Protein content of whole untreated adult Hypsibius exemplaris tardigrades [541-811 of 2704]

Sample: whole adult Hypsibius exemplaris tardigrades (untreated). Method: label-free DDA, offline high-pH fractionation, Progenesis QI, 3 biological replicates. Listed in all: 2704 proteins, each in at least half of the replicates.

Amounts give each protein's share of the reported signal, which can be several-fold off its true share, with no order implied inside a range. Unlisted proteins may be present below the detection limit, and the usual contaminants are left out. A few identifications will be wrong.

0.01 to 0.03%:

| gene | description |
| --- | --- |
| A0A0U3ABN4 | Histone deacetylase |
| A0A125S9M4 | Lamin-1 |
| BV898_00016 | Uncharacterized protein |
| BV898_00037 | Titin |
| BV898_00076 | Protein alan shepard |
| BV898_00110 | Putative Zinc finger protein 681 |
| BV898_00114 | Putative Malectin |
| BV898_00151 | Putative Angiopoietin-related protein 6 |
| BV898_00215 | cAMP-dependent protein kinase catalytic subunit alpha |
| BV898_00245 | CTP synthase |
| BV898_00276 | Vacuolar protein sorting-associated protein 13C |
| BV898_00433 | Quinone oxidoreductase |
| BV898_00528 | Glutathione S-transferase omega |
| BV898_00547 | Putative Phosphatidylethanolamine-binding protein-like protein F40A3.3 |
| BV898_00565 | Thioredoxin-like protein 1 |
| BV898_00586 | Methyltransf_25 domain-containing protein |
| BV898_00589 | Epoxide hydrolase |
| BV898_00590 | UDP-glucuronosyltransferase |
| BV898_00661 | Allene oxide synthase-lipoxygenase protein |
| BV898_00701 | Prohibitin |
| BV898_00704 | Isocitrate dehydrogenase |
| BV898_00710 | Putative Amphiphysin |
| BV898_00717 | Tubulin-specific chaperone A |
| BV898_00801 | Aldehyde dehydrogenase family 8 member A1 |
| BV898_00805 | Calcium-binding mitochondrial carrier protein Aralar1 |
| BV898_00833 | Cullin-associated NEDD8-dissociated protein 1 |
| BV898_00851 | NADPH--cytochrome P450 reductase |
| BV898_00874 | Urocanate hydratase |
| BV898_00916 | Huntingtin-interacting protein 1 |
| BV898_00972 | Pre-mRNA-processing factor 19 |
| BV898_01024 | Putative tricarboxylate transport protein, mitochondrial |
| BV898_01040 | NYN domain-containing protein |
| BV898_01080 | Calponin-like protein OV9M |
| BV898_01087 | LIM domain-containing protein jub |
| BV898_01164 | Saccharopine dehydrogenase-like oxidoreductase |
| BV898_01170 | Putative Testis-expressed sequence 2 protein |
| BV898_01247 | RuvB-like helicase |
| BV898_01276 | Putative Pancreatic triacylglycerol lipase |
| BV898_01290 | Sucrase-isomaltase, intestinal |
| BV898_01433 | RICIN domain-containing protein |
| BV898_01434 | RICIN domain-containing protein |
| BV898_01446 | Thioredoxin reductase 1, cytoplasmic |
| BV898_01592 | Phenylalanine--tRNA ligase |
| BV898_01641 | Glyoxalase domain-containing protein 4 |
| BV898_01654 | Acid ceramidase |
| BV898_01678 | Flavin-containing monooxygenase |
| BV898_01784 | Alpha-aminoadipic semialdehyde synthase, mitochondrial |
| BV898_01786 | Endoplasmic reticulum transmembrane protein |
| BV898_01822 | 40S ribosomal protein S27 |
| BV898_01843 | Ras-related protein Rab-7a |
| BV898_01870 | cAMP-dependent protein kinase type II regulatory subunit |
| BV898_01886 | Putative Inner nuclear membrane protein Man1 |
| BV898_01915 | Putative NADH dehydrogenase [ubiquinone] iron-sulfur protein 8, mitochondrial |
| BV898_01949 | Nesprin-1 |
| BV898_02213 | Cystathionine gamma-lyase |
| BV898_02217 | Mannose-1-phosphate guanylyltransferase |
| BV898_02248 | Cytoplasmic dynein 1 intermediate chain 2 |
| BV898_02280 | Dihydrolipoyl dehydrogenase |
| BV898_02320 | Isocitrate dehydrogenase |
| BV898_02459 | Putative Very-long-chain 3-oxoacyl-CoA reductase-A |
| BV898_02517 | Kinectin |
| BV898_02519 | Putative Nuclear receptor 2C2-associated protein |
| BV898_02520 | Glutaredoxin-2, mitochondrial |
| BV898_02537 | Aldehyde dehydrogenase |
| BV898_02544 | Protein deglycase DJ-1 |
| BV898_02597 | Structural maintenance of chromosomes protein |
| BV898_02676 | Plastin-1 |
| BV898_02712 | Superoxide dismutase |
| BV898_02837 | Lysosomal alpha-glucosidase |
| BV898_02858 | Ras-like GTP-binding protein Rho1 |
| BV898_03216 | Putative Transmembrane protease serine 6 |
| BV898_03278 | Maleylacetoacetate isomerase |
| BV898_03283 | Putative Plasma kallikrein |
| BV898_03371 | Peroxiredoxin-5 |
| BV898_03463 | NADH-ubiquinone oxidoreductase 75 kDa subunit, mitochondrial |
| BV898_03473 | Transmembrane protein |
| BV898_03488 | Propionyl-CoA carboxylase beta chain, mitochondrial |
| BV898_03499 | Putative Glutathione S-transferase 4 |
| BV898_03517 | Lethal(2) giant larvae protein-like protein 2 |
| BV898_03519 | Secreted protein |
| BV898_03601 | Translocon-associated protein subunit delta |
| BV898_03772 | Ras-related protein Rab-35 |
| BV898_03824 | Acetyl-CoA acetyltransferase, cytosolic |
| BV898_03843 | Tetraspanin |
| BV898_03845 | Tetraspanin |
| BV898_03891 | Selenoprotein O |
| BV898_03950 | Mannose-6-phosphate isomerase |
| BV898_03955 | Putative Cytochrome b5 |
| BV898_03960 | Reticulon-4-interacting protein 1, mitochondrial |
| BV898_04112 | 14_3_3 domain-containing protein |
| BV898_04131 | Dehydrogenase/reductase SDR family member 1 |
| BV898_04174 | Eukaryotic translation initiation factor 3 subunit B |
| BV898_04233 | Putative ubiquitin carboxyl-terminal hydrolase FAF-X |
| BV898_04252 | Trifunctional purine biosynthetic protein adenosine-3 |
| BV898_04269 | Lissencephaly-1 homolog |
| BV898_04316 | Putative Nascent polypeptide-associated complex subunit alpha-like protein 1 |
| BV898_04320 | Paxillin |
| BV898_04327 | Prolyl endopeptidase |
| BV898_04333 | Eukaryotic translation initiation factor 3 subunit G |
| BV898_04386 | 2-oxoisovalerate dehydrogenase subunit alpha |
| BV898_04387 | Heterogeneous nuclear ribonucleoprotein L |
| BV898_04399 | Tumor protein D54 |
| BV898_04400 | Proteasome subunit alpha type |
| BV898_04426 | Sushi domain-containing protein |
| BV898_04450 | ATP synthase subunit O, mitochondrial |
| BV898_04478 | RNA helicase |
| BV898_04483 | Serine/threonine protein phosphatase 2A regulatory subunit |
| BV898_04637 | NudC domain-containing protein 1 |
| BV898_04656 | 5-oxoprolinase |
| BV898_04684 | Cytochrome c1, heme protein, mitochondrial |
| BV898_04723 | Putative Serine/arginine-rich splicing factor 3 |
| BV898_04726 | Methyltransf_25 domain-containing protein |
| BV898_04728 | Uncharacterized protein |
| BV898_04778 | Phosphodiesterase |
| BV898_04831 | Omega-amidase NIT2 |
| BV898_04886 | 26S protease regulatory subunit 6A |
| BV898_05026 | 14-3-3 protein epsilon |
| BV898_05084 | Calcium-activated potassium channel slowpoke |
| BV898_05110 | Putative Leupaxin |
| BV898_05126 | Prostaglandin F synthase 1 |
| BV898_05320 | Valine--tRNA ligase |
| BV898_05340 | Nucleolar protein 58 |
| BV898_05376 | Sorting nexin-2 |
| BV898_05377 | Protein phosphatase 1B |
| BV898_05384 | Multifunctional fusion protein |
| BV898_05483 | NAD(P)-bd_dom domain-containing protein |
| BV898_05494 | 26S proteasome non-ATPase regulatory subunit 13 |
| BV898_05555 | Proteasome subunit beta |
| BV898_05691 | Dehydrogenase/reductase SDR family member 1 |
| BV898_05714 | Putative aminopeptidase NPEPL1 |
| BV898_05783 | Uncharacterized protein |
| BV898_05801 | Fumarylacetoacetase |
| BV898_05884 | cAMP-dependent protein kinase regulatory subunit |
| BV898_05916 | Farnesyl pyrophosphate synthase |
| BV898_06069 | rRNA 2'-O-methyltransferase fibrillarin |
| BV898_06077 | Putative Neuronal acetylcholine receptor subunit alpha-2 |
| BV898_06137 | Sialate O-acetylesterase |
| BV898_06169 | NADH dehydrogenase [ubiquinone] flavoprotein 1, mitochondrial |
| BV898_06170 | ATP-dependent RNA helicase DDX1 |
| BV898_06174 | Serpin B9 |
| BV898_06175 | Serpin B9 |
| BV898_06176 | Serpin B8 |
| BV898_06180 | Metalloendopeptidase |
| BV898_06186 | Neutral alpha-glucosidase AB |
| BV898_06187 | Chitin-binding type-2 domain-containing protein |
| BV898_06213 | Eukaryotic translation initiation factor 2 subunit 2 |
| BV898_06320 | Sucrase-isomaltase, intestinal |
| BV898_06579 | Obg-like ATPase 1 |
| BV898_06593 | Thioredoxin domain-containing protein |
| BV898_06618 | RNA helicase |
| BV898_06776 | von Willebrand factor A domain-containing protein |
| BV898_06777 | von Willebrand factor A domain-containing protein |
| BV898_06906 | MATH domain-containing protein |
| BV898_06948 | Dihydrofolate reductase |
| BV898_07099 | Annexin |
| BV898_07154 | Branched-chain-amino-acid transaminase |
| BV898_07212 | Putative Eukaryotic translation initiation factor 4 gamma 3 |
| BV898_07217 | Coatomer subunit delta |
| BV898_07274 | Glycogenin-1 |
| BV898_07283 | Xanthine dehydrogenase |
| BV898_07345 | Structural maintenance of chromosomes protein |
| BV898_07364 | Annexin |
| BV898_07462 | Serine/threonine-protein phosphatase |
| BV898_07556 | Sodium/potassium-transporting ATPase subunit alpha |
| BV898_07594 | Asparagine--tRNA ligase |
| BV898_07620 | Bifunctional 3'-phosphoadenosine 5'-phosphosulfate synthase |
| BV898_07745 | DUF1583 domain-containing protein |
| BV898_07769 | DUF3523 domain-containing protein |
| BV898_07790 | Golgi apparatus protein 1 |
| BV898_07809 | GMP reductase |
| BV898_07828 | Cathepsin L |
| BV898_07953 | Nucleolar protein 56 |
| BV898_08045 | Neprilysin-11 |
| BV898_08077 | Protein lingerer |
| BV898_08102 | Lambda-crystallin-like protein |
| BV898_08140 | Coatomer subunit beta |
| BV898_08178 | Lysine--tRNA ligase |
| BV898_08392 | Glutamate--cysteine ligase |
| BV898_08432 | Pre-mRNA-processing-splicing factor 8 |
| BV898_08655 | 40S ribosomal protein S28 |
| BV898_08744 | Dual specificity mitogen-activated protein kinase kinase 2 |
| BV898_08755 | Putative WD repeat domain phosphoinositide-interacting protein 2 |
| BV898_08800 | 60S ribosomal protein L32 |
| BV898_08828 | Serine/threonine-protein phosphatase |
| BV898_08836 | Translocon-associated protein subunit alpha |
| BV898_08958 | Eukaryotic translation initiation factor 3 subunit C |
| BV898_08969 | Uncharacterized protein |
| BV898_08971 | Oxoglutarate dehydrogenase (succinyl-transferring) |
| BV898_08999 | Ryanodine receptor |
| BV898_09204 | Exportin-7 |
| BV898_09295 | Bifunctional glutamate/proline--tRNA ligase |
| BV898_09307 | Ras-related protein Rab-2A |
| BV898_09346 | 26S proteasome non-ATPase regulatory subunit 1 |
| BV898_09351 | 26S proteasome non-ATPase regulatory subunit 12 |
| BV898_09373 | Alpha-mannosidase |
| BV898_09382 | Cathepsin L1 |
| BV898_09400 | Trans-1,2-dihydrobenzene-1,2-diol dehydrogenase |
| BV898_09428 | Proteasome subunit beta |
| BV898_09455 | Protein disulfide-isomerase A4 |
| BV898_09476 | EH domain-containing protein 1 |
| BV898_09547 | ATP-binding cassette sub-family E member 1 |
| BV898_09645 | Succinyl-CoA:3-ketoacid-coenzyme A transferase |
| BV898_09767 | Calcium permeable stress-gated cation channel 1 |
| BV898_09819 | NADH dehydrogenase [ubiquinone] iron-sulfur protein 3, mitochondrial |
| BV898_09897 | 26S proteasome non-ATPase regulatory subunit 14 |
| BV898_09984 | Eukaryotic translation initiation factor 3 subunit D |
| BV898_10039 | UDP-glucuronosyltransferase |
| BV898_10056 | Acetoacetate decarboxylase |
| BV898_10058 | Acetoacetate decarboxylase |
| BV898_10073 | Transgelin |
| BV898_10080 | Kynurenine--oxoglutarate transaminase 3 |
| BV898_10259 | Putative Troponin T |
| BV898_10303 | Leukocyte elastase inhibitor C |
| BV898_10543 | Ubiquitin carboxyl-terminal hydrolase 7 |
| BV898_10547 | ADP/ATP translocase |
| BV898_10551 | Mandelamide hydrolase |
| BV898_10585 | N-acetylneuraminate lyase |
| BV898_10669 | Putative Phenylethanolamine N-methyltransferase |
| BV898_10834 | Protein ERGIC-53 |
| BV898_10883 | Multidrug resistance-associated protein 1 |
| BV898_10884 | Succinate-semialdehyde dehydrogenase |
| BV898_11035 | SsDNA binding protein |
| BV898_11146 | Acyl-CoA synthetase family member 2, mitochondrial |
| BV898_11147 | MORN repeat-containing protein |
| BV898_11396 | Leucine-rich PPR motif-containing protein, mitochondrial |
| BV898_11431 | Peptidylprolyl isomerase |
| BV898_11477 | Trehalase |
| BV898_11543 | 26S protease regulatory subunit 10B |
| BV898_11668 | THO complex subunit 2 |
| BV898_11684 | Putative Heterochromatin-associated protein MENT |
| BV898_11743 | Proline iminopeptidase |
| BV898_11946 | Coatomer subunit beta' |
| BV898_11975 | Carbonyl reductase (NADPH) |
| BV898_12137 | Receptor protein-tyrosine kinase |
| BV898_12256 | Putative Cytochrome c oxidase subunit 6B |
| BV898_12319 | Apoptosis inhibitor 5 |
| BV898_12390 | Histone H1 |
| BV898_12408 | Fasciclin-2 |
| BV898_12428 | DnaJ-like protein subfamily B member 4 |
| BV898_12462 | Replication factor C subunit 3 |
| BV898_12475 | V-type proton ATPase subunit C |
| BV898_12548 | Protein arginine N-methyltransferase 8 |
| BV898_12602 | Putative E3 SUMO-protein ligase RanBP2 |
| BV898_12604 | Cytochrome c oxidase subunit 5B, mitochondrial |
| BV898_12975 | Flotillin-1 |
| BV898_13073 | Cysteine--tRNA ligase |
| BV898_13086 | Peroxiredoxin-5 |
| BV898_13127 | AP-2 complex subunit alpha |
| BV898_13336 | Lysosome-associated membrane glycoprotein 2 |
| BV898_13342 | Protein LSM14 homolog B |
| BV898_13423 | Gamma-glutamyltranspeptidase 1 |
| BV898_13707 | DNA-directed RNA polymerase subunit |
| BV898_13836 | Mucin-2-like |
| BV898_13859 | Epoxide hydrolase 4 |
| BV898_13924 | Protein NDRG3 |
| BV898_13930 | S-adenosylmethionine synthase |
| BV898_13950 | GTP:AMP phosphotransferase, mitochondrial |
| BV898_13977 | Putative 3-oxoacyl-[acyl-carrier-protein] reductase FabG |
| BV898_13992 | Endoplasmic reticulum resident protein 44 |
| BV898_13994 | Hemerythrin domain-containing protein |
| BV898_14159 | Neuronal calcium sensor 2 |
| BV898_14166 | Putative Ribonuclease UK114 |
| BV898_14179 | Eukaryotic translation initiation factor 3 subunit A |
| BV898_14184 | Glutamine synthetase |
| BV898_14210 | ApeC domain-containing protein |
| BV898_14287 | V-type proton ATPase subunit |
| BV898_14288 | Dynamin-like 120 kDa protein, mitochondrial |
| BV898_14294 | Hydroxymethylglutaryl-CoA synthase |
| BV898_20162 | Proteasome subunit beta |
| CAHS 94205 | Cytosolic-abundant heat soluble protein 94205 |
| COX2 | Cytochrome c oxidase subunit 2 |